# Proteome of unstimulated domestic pig peripheral blood mononuclear cells after 48 h in culture (1 to 218 of 2837)

Peripheral blood mononuclear cells (lymphocytes and monocytes) were isolated from pig blood by density gradient centrifugation and kept in culture for 48 hours without stimulation. They served as the unstimulated control for cells exposed to banana lectin (BanLec), a plant lectin that binds mannose-containing glycans and can polyclonally activate immune cells. Whole washed cells were digested and analysed by label-free mass spectrometry.

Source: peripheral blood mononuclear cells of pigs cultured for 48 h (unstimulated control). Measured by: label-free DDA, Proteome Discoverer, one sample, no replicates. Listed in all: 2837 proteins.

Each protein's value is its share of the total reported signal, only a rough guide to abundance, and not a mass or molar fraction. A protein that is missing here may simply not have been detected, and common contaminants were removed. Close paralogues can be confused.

| symbol | protein id | description | amount (%) |
| --- | --- | --- | --- |
| HIST1H3A | ENSSSCP00000001246 | HIST1H3A m-curated | 3.5 |
| PEBP1 | ENSSSCP00000010514 | PEBP1 HGNC Symbol | 1.9 |
| LCP1 | ENSSSCP00000010045 | LCP1 HGNC Symbol | 1.9 |
| VIM | P02543 | Vimentin | 1.4 |
| HIST1H1D | ENSSSCP00000001206 |  | 1.4 |
| PFN1 | ENSSSCP00000018967 | PFN1 HGNC Symbol | 1.1 |
| MYH9 | ENSSSCP00000000149 | MYH9 HGNC Symbol | 1 |
| TRMT112 | ENSSSCP00000013856 | TRMT112 HumanOrth | 0.9 |
| EEF1A1 | ENSSSCP00000004843 | EEF1A1 m-curated | 0.87 |
| PKM | ENSSSCP00000002108 | PKM HGNC Symbol | 0.75 |
| ENO1 | ENSSSCP00000024473 | ENO1 HGNC Symbol | 0.74 |
| PPIA | P62936 | Peptidyl-prolyl cis-trans isomerase A | 0.65 |
| CORO1A | ENSSSCP00000026549 | CORO1A HGNC Symbol | 0.63 |
| PGK1 | ENSSSCP00000013238 | PGK1 HGNC Symbol | 0.58 |
| ATP5B | ENSSSCP00000000432 |  | 0.56 |
| PDIA3 | ENSSSCP00000005064 | PDIA3 m-curated | 0.54 |
| GAPDH | P00355 | Glyceraldehyde-3-phosphate dehydrogenase | 0.53 |
| TPI1 | ENSSSCP00000000730 |  | 0.53 |
| HSP90AB1 | ENSSSCP00000001854 | HSP90AB1 m-curated | 0.47 |
| HNRNPU | ENSSSCP00000011596 | HNRNPU HGNC Symbol | 0.47 |
| ATP5A1 | ENSSSCP00000004854 |  | 0.46 |
| LMNB1 | ENSSSCP00000015156 | LMNB1 HGNC Symbol | 0.45 |
| TLN1 | ENSSSCP00000005711 | TLN1 HGNC Symbol | 0.45 |
| ARHGDIB | ENSSSCP00000000634 | ARHGDIB HGNC Symbol | 0.43 |
| YWHAZ | ENSSSCP00000006472 | YWHAZ UniProtKB Gene Name | 0.42 |
| HIST1H1B | ENSSSCP00000019707 | HIST1H1B HGNC Symbol | 0.42 |
| TKT | ENSSSCP00000026108 |  | 0.42 |
| HNRNPA2B1 | ENSSSCP00000016782 | HNRNPA2B1 HGNC Symbol | 0.41 |
| LMAN2 | ENSSSCP00000014929 | LMAN2 HGNC Symbol | 0.4 |
| EEF2 | ENSSSCP00000023888 | EEF2 HGNC Symbol | 0.4 |
| NPM1 | ENSSSCP00000027846 | NPM1 HGNC Symbol | 0.38 |
| CALR | P28491 | Calreticulin | 0.35 |
| HSPA5 | ENSSSCP00000006000 | HSPA5 HGNC Symbol | 0.35 |
| NCL | ENSSSCP00000026706 | NCL HumanOrth | 0.35 |
| HNRNPK | ENSSSCP00000026450 | HNRNPK HGNC Symbol | 0.34 |
| CAP1 | ENSSSCP00000003976 | CAP1 HGNC Symbol | 0.33 |
| HNRNPA1 | ENSSSCP00000000304 |  | 0.33 |
| HSPD1 | ENSSSCP00000017033 | HSPD1 HGNC Symbol | 0.32 |
| LDHA | ENSSSCP00000014202 |  | 0.29 |
| HIST2H2BF | ENSSSCP00000021119 | HIST2H2BF HGNC Symbol | 0.27 |
| MDH2 | ENSSSCP00000025866 |  | 0.27 |
| MSN | ENSSSCP00000013160 | MSN HGNC Symbol | 0.27 |
| ACTR3 | ENSSSCP00000016650 | ACTR3 m-curated | 0.26 |
| HMGB1 | ENSSSCP00000009955 | HMGB1 HGNC Symbol | 0.26 |
| HIST1H2BO | ENSSSCP00000022403 | HIST1H2BO HumanOrth | 0.25 |
| SPTAN1 | ENSSSCP00000006058 |  | 0.25 |
| EIF5A | ENSSSCP00000019005 | EIF5A HumanOrth | 0.24 |
| ANXA2 | ENSSSCP00000004935 | ANXA2 HGNC Symbol | 0.24 |
| HSP90B1 | ENSSSCP00000000906 | HSP90B1 HGNC Symbol | 0.23 |
| HNRNPM | ENSSSCP00000014455 | HNRNPM HGNC Symbol | 0.23 |
| F13A1 | ENSSSCP00000030183 | F13A1 Clone-based (Vega) | 0.23 |
| DHX9 | ENSSSCP00000023695 | DHX9 HumanOrth | 0.22 |
| EIF4A3 | A6M931 | Eukaryotic initiation factor 4A-III | 0.22 |
| TAGLN2 | ENSSSCP00000006818 | TAGLN2 HGNC Symbol | 0.22 |
| MIF | P80928 | Macrophage migration inhibitory factor | 0.21 |
| ANXA6 | ENSSSCP00000018105 | ANXA6 HGNC Symbol | 0.21 |
| DDX17 | ENSSSCP00000000108 | DDX17 HGNC Symbol | 0.21 |
| RAN | ENSSSCP00000010408 |  | 0.21 |
| CALM1 | ENSSSCP00000009000 |  | 0.21 |
| ARG1 | Q95JC8 | Arginase-1 | 0.2 |
| EIF4H | ENSSSCP00000024485 | EIF4H m-curated | 0.19 |
| PRDX2 | ENSSSCP00000014605 | PRDX2 HGNC Symbol | 0.19 |
| CAPG | ENSSSCP00000008796 | CAPG HGNC Symbol | 0.19 |
| ACTN4 | ENSSSCP00000003207 |  | 0.19 |
| PRDX1 | ENSSSCP00000004229 | PRDX1 HGNC Symbol | 0.19 |
| CAPZB | ENSSSCP00000003792 | CAPZB UniProtKB Gene Name | 0.18 |
| MYL6 | ENSSSCP00000000402 |  | 0.18 |
| YWHAB | ENSSSCP00000007864 | YWHAB HGNC Symbol | 0.18 |
| SERPINB1 | ENSSSCP00000001081 |  | 0.18 |
| PARK7 | ENSSSCP00000003670 |  | 0.18 |
| RACK1 | P63246 | Small ribosomal subunit protein RACK1 | 0.17 |
| VCP | ENSSSCP00000005692 | VCP HumanOrth | 0.17 |
| SOD2 | ENSSSCP00000027960 | SOD2 HGNC Symbol | 0.17 |
| H1FX | ENSSSCP00000012377 | H1FX HGNC Symbol | 0.17 |
| ISG15 | ENSSSCP00000027638 | ISG15 HGNC Symbol | 0.17 |
| ARPC2 | ENSSSCP00000017147 | ARPC2 HGNC Symbol | 0.16 |
| HNRNPA3 | ENSSSCP00000016940 | HNRNPA3 HGNC Symbol | 0.16 |
| GAPDHS | ENSSSCP00000003110 | GAPDHS HGNC Symbol | 0.16 |
| PGAM1 | ENSSSCP00000011206 | PGAM1 HGNC Symbol | 0.16 |
| CCT8 | ENSSSCP00000021676 | CCT8 HGNC Symbol | 0.16 |
| AHCYL1 | ENSSSCP00000007271 | AHCYL1 HGNC Symbol | 0.16 |
| ANP32A | ENSSSCP00000005338 | ANP32A HumanOrth | 0.16 |
| ACO2 | ENSSSCP00000000070 | ACO2 HGNC Symbol | 0.16 |
| IQGAP1 | ENSSSCP00000022037 | IQGAP1 HGNC Symbol | 0.15 |
| PSME1 | ENSSSCP00000002192 |  | 0.15 |
| TCP1 | ENSSSCP00000004374 | TCP1 HGNC Symbol | 0.15 |
| ACTR2 | ENSSSCP00000008921 |  | 0.15 |
| CCT6A | ENSSSCP00000008274 | CCT6A HumanOrth | 0.15 |
| CCT2 | ENSSSCP00000000527 |  | 0.15 |
| PTPRC | ENSSSCP00000029209 | PTPRC HGNC Symbol | 0.14 |
| HNRNPF | ENSSSCP00000010879 | HNRNPF HGNC Symbol | 0.14 |
| CORO7 | ENSSSCP00000008483 | CORO7 HumanOrth | 0.14 |
| GBP1 | ENSSSCP00000007381 | GBP1 Clone-based (Vega) | 0.14 |
| HSPA9 | ENSSSCP00000015252 |  | 0.14 |
| ANXA5 | ENSSSCP00000009706 | ANXA5 HGNC Symbol | 0.14 |
| COTL1 | ENSSSCP00000023743 | COTL1 HGNC Symbol | 0.14 |
| AHNAK | ENSSSCP00000019234 | AHNAK HGNC Symbol | 0.14 |
| SET | ENSSSCP00000006060 | SET HGNC Symbol | 0.14 |
| SOD1 | ENSSSCP00000026815 |  | 0.13 |
| TALDO1 | Q29593 | Transaldolase | 0.13 |
| H2AFV | ENSSSCP00000017728 | H2AFV HGNC Symbol | 0.13 |
| PCBP1 | ENSSSCP00000022410 | PCBP1 HGNC Symbol | 0.13 |
| CLTC | ENSSSCP00000018720 | CLTC m-curated | 0.13 |
| H2AFY | ENSSSCP00000015218 | H2AFY HGNC Symbol | 0.13 |
| SRSF1 | ENSSSCP00000018680 |  | 0.13 |
| GLUD1 | ENSSSCP00000011056 | GLUD1 HumanOrth | 0.13 |
| SNRPA | ENSSSCP00000003248 | SNRPA UniProtKB Gene Name | 0.13 |
| PTPN6 | ENSSSCP00000024517 |  | 0.13 |
| PTBP1 | ENSSSCP00000014270 | PTBP1 HGNC Symbol | 0.12 |
| ILF3 | ENSSSCP00000029712 | ILF3 HGNC Symbol | 0.12 |
| S100A12 | ENSSSCP00000007024 |  | 0.12 |
| ACTN1 | ENSSSCP00000026895 |  | 0.12 |
| AHCY | ENSSSCP00000007750 |  | 0.12 |
| HNRNPUL2 | ENSSSCP00000027862 | HNRNPUL2 HumanOrth | 0.12 |
| ARPC1B | ENSSSCP00000008146 | ARPC1B HGNC Symbol | 0.12 |
| GSTP1 | ENSSSCP00000013714 |  | 0.12 |
| RPL3 | ENSSSCP00000000093 | RPL3 HGNC Symbol | 0.12 |
| EEF1G | ENSSSCP00000013894 |  | 0.11 |
| GDI2 | ENSSSCP00000011877 | GDI2 HGNC Symbol | 0.11 |
| MATR3 | ENSSSCP00000015258 | MATR3 HGNC Symbol | 0.11 |
| HSPB1 | ENSSSCP00000008216 |  | 0.11 |
| PDIA4 | ENSSSCP00000016385 | PDIA4 HGNC Symbol | 0.11 |
| RPS3A | ENSSSCP00000009623 | RPS3A HGNC Symbol | 0.11 |
| AKR1A1 | ENSSSCP00000020540 | AKR1A1 HGNC Symbol | 0.11 |
| CCT3 | ENSSSCP00000006914 | CCT3 HGNC Symbol | 0.11 |
| MVP | ENSSSCP00000026257 | MVP HGNC Symbol | 0.11 |
| LMNB2 | ENSSSCP00000021598 | LMNB2 HGNC Symbol | 0.11 |
| VDAC2 | Q9MZ15 | Non-selective voltage-gated ion channel VDAC2 | 0.11 |
| GIMAP4 | ENSSSCP00000025015 | GIMAP4 HGNC Symbol | 0.11 |
| LMNA | ENSSSCP00000006923 |  | 0.1 |
| GPI | P08059 | Glucose-6-phosphate isomerase | 0.1 |
| HNRNPL | ENSSSCP00000026125 | HNRNPL HumanOrth | 0.1 |
| ITGB2 | ENSSSCP00000028146 |  | 0.1 |
| LGALS1 | ENSSSCP00000000129 | LGALS1 HGNC Symbol | 0.1 |
| NPC2 | O97763 | NPC intracellular cholesterol transporter 2 | 0.1 |
| ANXA11 | ENSSSCP00000011017 |  | 0.1 |
| VCL | P26234 | Vinculin | 0.099 |
| MDH1 | ENSSSCP00000021561 | MDH1 HumanOrth | 0.099 |
| CCT5 | ENSSSCP00000026564 | CCT5 HGNC Symbol | 0.099 |
| RPS12 | P46405 | Small ribosomal subunit protein eS12 | 0.099 |
| MAN2A2 | ENSSSCP00000014590 | MAN2A2 HumanOrth | 0.098 |
| RPLP2 | ENSSSCP00000013652 | RPLP2 HumanOrth | 0.098 |
| ALDOC | ENSSSCP00000018818 | ALDOC UniProtKB Gene Name | 0.097 |
| GNB2 | ENSSSCP00000027098 | GNB2 HumanOrth | 0.096 |
| RPL6 | ENSSSCP00000020107 |  | 0.096 |
| NUMA1 | ENSSSCP00000015721 | NUMA1 HGNC Symbol | 0.096 |
| NONO | ENSSSCP00000027184 |  | 0.096 |
| HNRNPD | ENSSSCP00000009863 | HNRNPD HGNC Symbol | 0.095 |
| PARP1 | ENSSSCP00000022104 | PARP1 HGNC Symbol | 0.095 |
| HSP90AA1 | ENSSSCP00000002743 | HSP90AA1 HGNC Symbol | 0.095 |
| PGD | ENSSSCP00000003687 | PGD HGNC Symbol | 0.095 |
| SSB | ENSSSCP00000016890 | SSB HGNC Symbol | 0.094 |
| CAPZA2 | ENSSSCP00000017617 |  | 0.094 |
| ANXA1 | ENSSSCP00000005658 | ANXA1 HGNC Symbol | 0.094 |
| ARPC4 | ENSSSCP00000012310 | ARPC4 HGNC Symbol | 0.093 |
| TUBB | Q767L7 | Tubulin beta chain | 0.093 |
| S100A4 | ENSSSCP00000007012 |  | 0.093 |
| CCT4 | ENSSSCP00000008941 | CCT4 HGNC Symbol | 0.09 |
| DLD | ENSSSCP00000016374 |  | 0.089 |
| CCT7 | ENSSSCP00000008865 | CCT7 HGNC Symbol | 0.089 |
| CTSB | ENSSSCP00000024395 |  | 0.089 |
| GANAB | ENSSSCP00000025647 | GANAB HGNC Symbol | 0.088 |
| FBL | ENSSSCP00000019383 | FBL HGNC Symbol | 0.088 |
| RPS18 | P62272 | Small ribosomal subunit protein uS13 | 0.087 |
| CA1 | ENSSSCP00000006552 | CA1 HGNC Symbol | 0.085 |
| SEPT9 | ENSSSCP00000018191 | SEPT9 HGNC Symbol | 0.084 |
| CTSC | ENSSSCP00000015844 | CTSC HGNC Symbol | 0.083 |
| YWHAQ | ENSSSCP00000009207 | YWHAQ UniProtKB Gene Name | 0.083 |
| ALDH9A1 | ENSSSCP00000006743 | ALDH9A1 HGNC Symbol | 0.083 |
| SRSF3 | ENSSSCP00000001699 | SRSF3 HGNC Symbol | 0.081 |
| PDIA6 | ENSSSCP00000009202 | PDIA6 m-curated | 0.081 |
| CFL1 | ENSSSCP00000030550 | CFL1 HGNC Symbol | 0.081 |
| RPSA | ENSSSCP00000012012 | RPSA HumanOrth | 0.081 |
| IDH2 | ENSSSCP00000002026 |  | 0.08 |
| RPL4 | ENSSSCP00000005322 | RPL4 HGNC Symbol | 0.079 |
| S100A8 | ENSSSCP00000007025 |  | 0.079 |
| PRDX6 | ENSSSCP00000026977 |  | 0.078 |
| HMHA1 | ENSSSCP00000021695 | HMHA1 HGNC Symbol | 0.078 |
| PSME2 | ENSSSCP00000002190 |  | 0.078 |
| CNDP2 | ENSSSCP00000005241 | CNDP2 HumanOrth | 0.078 |
| RAC2 | ENSSSCP00000024705 | RAC2 HGNC Symbol | 0.078 |
| DOCK8 | ENSSSCP00000005632 | DOCK8 HGNC Symbol | 0.078 |
| ARPC5 | ENSSSCP00000016496 |  | 0.077 |
| PTMA | ENSSSCP00000027965 | PTMA HGNC Symbol | 0.077 |
| KPNB1 | ENSSSCP00000018562 | KPNB1 HGNC Symbol | 0.077 |
| EZR | ENSSSCP00000004385 | EZR HGNC Symbol | 0.077 |
| HSPE1 | ENSSSCP00000017034 | HSPE1 HGNC Symbol | 0.076 |
| ACLY | ENSSSCP00000018460 | ACLY HGNC Symbol | 0.076 |
| GOT2 | ENSSSCP00000003017 | GOT2 HGNC Symbol | 0.076 |
| AHSA1 | ENSSSCP00000002608 | AHSA1 HumanOrth | 0.075 |
| GBP4 | ENSSSCP00000007378 | GBP4 Clone-based (Vega) | 0.074 |
| ME2 | ENSSSCP00000004876 | ME2 HGNC Symbol | 0.074 |
| GNAI2 | ENSSSCP00000012152 | GNAI2 m-curated | 0.074 |
| ENO3 | ENSSSCP00000018966 | ENO3 HGNC Symbol | 0.073 |
| HCLS1 | ENSSSCP00000012658 | HCLS1 HGNC Symbol | 0.073 |
| SUPT16H | ENSSSCP00000022646 | SUPT16H HGNC Symbol | 0.073 |
| PGM2 | ENSSSCP00000009351 |  | 0.073 |
| OSTF1 | ENSSSCP00000005664 |  | 0.072 |
| HNRNPAB | ENSSSCP00000014919 | HNRNPAB HGNC Symbol | 0.072 |
| UBE2N | ENSSSCP00000000971 | UBE2N HGNC Symbol | 0.071 |
| S100A10 | ENSSSCP00000007051 |  | 0.071 |
| DNAH3 | ENSSSCP00000002746 | DNAH3 HumanOrth | 0.071 |
| HNRNPR | ENSSSCP00000024760 | HNRNPR HumanOrth | 0.07 |
| RPL7A | ENSSSCP00000028140 | RPL7A HGNC Symbol | 0.07 |
| MRPS5 | ENSSSCP00000024145 | MRPS5 HumanOrth | 0.07 |
| SEPT7 | ENSSSCP00000017650 | SEPT7 HGNC Symbol | 0.07 |
| DPYSL2 | ENSSSCP00000024202 | DPYSL2 HGNC Symbol | 0.07 |
| HDGF | ENSSSCP00000006893 | HDGF HGNC Symbol | 0.069 |
| CAT | ENSSSCP00000014135 | CAT HGNC Symbol | 0.069 |
| HNRNPH1 | ENSSSCP00000014909 | HNRNPH1 HGNC Symbol | 0.069 |
| BLVRB | ENSSSCP00000026357 | BLVRB HGNC Symbol | 0.069 |
| PSAP | ENSSSCP00000010961 |  | 0.068 |
| STIP1 | ENSSSCP00000025642 | STIP1 HumanOrth | 0.067 |
| GTPBP4 | ENSSSCP00000024246 | GTPBP4 HumanOrth | 0.067 |
| SUB1 | ENSSSCP00000026363 | SUB1 HGNC Symbol | 0.067 |
| APEX1 | ENSSSCP00000002335 | APEX1 HGNC Symbol | 0.066 |
| FLNC | ENSSSCP00000017562 | FLNC HGNC Symbol | 0.066 |
| G6PD | ENSSSCP00000019528 | G6PD HGNC Symbol | 0.066 |

The top of the list holds histones and leukocyte cytoskeletal proteins such as L-plastin (LCP1), coronin-1A, vimentin, non-muscle myosin MYH9 and the hematopoietic Rho GDP-dissociation inhibitor ARHGDIB, together with glycolytic enzymes. The immunoproteasome subunit PSMB9 is also detected, as expected in immune cells. Values are each protein's share of the total measured intensity, not absolute amounts.